Mus musculus H2bc21 (Histone H2B type 2-E)

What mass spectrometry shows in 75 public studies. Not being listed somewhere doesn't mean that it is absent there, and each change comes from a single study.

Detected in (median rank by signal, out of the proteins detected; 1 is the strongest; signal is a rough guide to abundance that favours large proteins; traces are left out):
astrocytes: #2 of 6200 (1 study)
forebrain excitatory neurons: #3 of 4700 (1 study)
CGR8 cells: #13 of 6000 (1 study)
pelvis: #23 of 6100 (1 study)
forearm bone: #24 of 6400 (1 study)
femur: #36 of 6200 (1 study)
ovary: #45 of 5900 (1 study)
calvaria: #50 of 4600 (1 study)
thalamus: #230 of 8800 (1 study)
cone photoreceptors: #120 of 1100 (1 study)
colon (Mus musculus with Citrobacter rodentium): #250 of 4700 (1 study)
rod photoreceptors: #140 of 1100 (1 study)
glomerulus: #560 of 6300 (3 studies, 430 to 1700)
mIMCD3 cells: #570 of 5400 (1 study)
microglia: #680 of 6300 (3 studies, 280 to 800)
bone marrow: #760 of 4900 (2 studies, 340 to 1200)
kidney glomerulus: #1100 of 8800 (1 study)
spinal cord macrophages: #1300 of 8400 (1 study)
intestinal crypts: #890 of 4100 (1 study)
naive CD4+ T cells: #960 of 4200 (2 studies, 740 to 1200)
thoracic aorta: #1300 of 7900 (1 study)
CLU177 cells: #990 of 4100 (1 study)
nucleus pulposus: #1200 of 4300 (1 study)
dorsal root ganglion: #1700 of 8800 (2 studies, 13 to 3400)
cecal submucosal edema: #960 of 2100 (1 study)
ileum: #1800 of 6100 (1 study)
T cells: #1800 of 5700 (2 studies, 1100 to 2500)
proximal colon: #1900 of 5900 (1 study)
small cell lung cancer cells: #2100 of 5700 (1 study)
pancreatic islets: #2400 of 7200 (2 studies, 10 to 4800)
forebrain: #2500 of 7600 (1 study)
gastric epithelial cells: #1900 of 4400 (1 study)
distal colon: #2300 of 6000 (1 study)
spleen: #2700 of 8100 (3 studies, 1500 to 3300)
Paneth cells: #2100 of 4600 (1 study)
cardiomyocytes: #2500 of 5800 (2 studies, 930 to 4100)
cortical GFP-negative cells: #1900 of 3200 (1 study)
lung: #2900 of 6800 (6 studies, 1400 to 3500)
right ventricle: #2500 of 4900 (1 study)
Paneth cells (Mus musculus with Salmonella enterica): #2500 of 4600 (1 study)
heart left ventricle: #2600 of 5100 (1 study)
natural killer cells: #2600 of 4600 (1 study)
Y1 cells: #2200 of 3400 (1 study)
left ventricle: #2800 of 5100 (2 studies, 2500 to 3100)
submandibular gland: #2500 of 3900 (1 study)
IMG microglial cells: #3600 of 8100 (1 study)
sublingual gland: #2600 of 3900 (1 study)
gonadal white adipocytes: #4700 of 7600 (1 study)
subcutaneous adipose tissue: #5000 of 8700 (1 study)
visceral adipose tissue: #5200 of 8700 (1 study)

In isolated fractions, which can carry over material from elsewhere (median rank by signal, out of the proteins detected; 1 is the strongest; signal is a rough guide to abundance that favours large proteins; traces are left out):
forebrain excitatory neurons, nucleus: #3 of 2100 (1 study)
GT1-7 cells, mitochondria: #5 of 3400 (1 study)
cancer-associated fibroblasts, culture medium: #74 of 3400 (1 study)
embryonic stem cells, chromatin: #150 of 6100 (2 studies, 110 to 200)
bone marrow neutrophils, neutrophil extracellular traps (Mus musculus with SFTS virus): #430 of 4200 (1 study)
lung, extracellular vesicles: #730 of 3600 (1 study)
striatum, synaptosomes: #2200 of 7800 (1 study)

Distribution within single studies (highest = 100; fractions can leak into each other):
cerebellum 100, cerebral cortex 34, hippocampus 30
dorsal root ganglion 100, dorsal spinal cord 99, paw skin 1

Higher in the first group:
Pex2 knockout vs control, in cerebral cortex of 10-day-old mice: 1.5× (n=5)
spared nerve injury vs sham, 10 days after surgery, in L3-5 dorsal root ganglia of 4-week-old male mice: 1.9× (n=6)
HCC recurrence vs no recurrence, in distant normal liver tissue of mice with hepatocellular carcinoma: 6× (n=7)

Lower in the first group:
Myc knockout vs control, in splenic follicular B cells from mice, sorted and activated in culture with anti-IgM and IL-4 for 24 h: 12× (n=3)
activated vs naive, in primary B cells from mouse lymph nodes: quantified only in Naive (n=3)
LPS and IL-4 (24 h) vs naive, in CD19+ B cells sorted from lymph nodes of adult C57BL/6 mice: 2.5× (n=3)
anti-CD40 + IL-4 (40 h) vs naive, in B cells purified from lymph nodes of adult C57BL/6 mice: 4.6× (n=3)
anti-IgM (40 h) vs naive, in B cells purified from lymph nodes of adult C57BL/6 mice: 2.8× (n=3)
anti-IgM + anti-CD40 (40 h) vs naive, in B cells purified from lymph nodes of adult C57BL/6 mice: 4.4× (n=3)
anti-IgM + anti-CD40 + IL-4 (40 h) vs naive, in B cells purified from lymph nodes of adult C57BL/6 mice: 6.5× (n=3)
anti-IgM + IL-4 (40 h) vs naive, in B cells purified from lymph nodes of adult C57BL/6 mice: 9.4× (n=3)
germline Ucp1 knockout vs wild type, in brown adipose tissue of adult mice: 1.5× (n=8)
wild-type C. rodentium-attached cells (6 dpi) vs uninfected, in EpCAM+ colonic epithelial cells sorted from distal colon of C57BL/6 mice: 2.1× (n=3)
CRM12 C. rodentium-attached cells (6 dpi) vs uninfected, in EpCAM+ colonic epithelial cells sorted from distal colon of C57BL/6 mice: 1.6× (n=3)
treated vs untreated, in distal colon of mice: 2.4× (n=8)
bleomycin (21 days) vs PBS, in wild type, in lung of adult C57BL/6J mice: 1.7× (n=3)
treated vs untreated, in proximal colon of mice: 3× (n=8)
cold (5 °C) vs thermoneutral (30 °C), 3 weeks, in subcutaneous white adipose tissue of male C57BL/6J mice: 1.6× (n=5)
hypoxia vs normoxia, wild type, in murine T cells: 1.9× (n=4)

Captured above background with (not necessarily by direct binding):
MECP2 BioID pull-down vs luciferase BioID control, in BioID streptavidin pull-downs from cultured mouse cortical neurons: 3.3× (n=3)
CLOCK pull-down vs IgG control, ZT4, in chromatin immunoprecipitates from formaldehyde-crosslinked lung of C57BL/6N mice: 6.4× (n=3)

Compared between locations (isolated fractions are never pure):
brain capillary fraction vs whole brain lysate, in Mus musculus: 5.9× higher (n=4)
GFP-positive interneurons vs GFP-negative cells, both from sham mice, in Mus musculus: 5.7× higher (n=6)
kidney vs liver, ZT4, in Mus musculus nuclear extract: quantified only in Kidney ZT4 (n=3)
kidney vs liver, ZT7, in Mus musculus nuclear extract: quantified only in Kidney ZT7 (n=3)
lung vs liver, ZT10, in Mus musculus nuclear extract: quantified only in Lung ZT10 (n=3)
nucleus vs cytosol, in mouse neural stem cells: quantified only in nucleus (n=4)